Bos taurus HPD, 4-hydroxyphenylpyruvate dioxygenase

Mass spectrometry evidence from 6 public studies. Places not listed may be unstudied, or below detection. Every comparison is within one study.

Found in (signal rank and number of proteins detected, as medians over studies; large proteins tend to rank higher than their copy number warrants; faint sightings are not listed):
liver [rank 38 of 720 (1 study)]
kidney [rank 300 of 5200 (1 study)]
blood serum [rank 140 of 400 (1 study)]
submandibular gland [rank 550 of 3100 (1 study)]
rumen wall [rank 280 of 560 (1 study)]

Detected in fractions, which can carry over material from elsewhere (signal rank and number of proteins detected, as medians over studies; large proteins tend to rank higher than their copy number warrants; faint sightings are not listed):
fetal bovine serum, small extracellular vesicles [rank 98 of 800 (1 study)]
liver, membranes [rank 280 of 1000 (1 study)]